A0A287H2A2 40S ribosomal protein S6, Hordeum vulgare

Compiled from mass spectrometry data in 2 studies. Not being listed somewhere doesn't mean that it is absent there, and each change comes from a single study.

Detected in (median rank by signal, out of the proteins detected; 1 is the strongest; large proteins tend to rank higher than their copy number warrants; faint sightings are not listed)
root tip — #520 of 3900 (1 study)
root — #680 of 1900 (1 study)
shoot — #730 of 1800 (1 study)

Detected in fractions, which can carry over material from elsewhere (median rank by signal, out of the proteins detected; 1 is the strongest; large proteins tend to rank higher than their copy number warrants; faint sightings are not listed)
root tip, chromosome-depleted fraction — #260 of 4200 (1 study)
root tip, chromosomes — #320 of 3400 (1 study)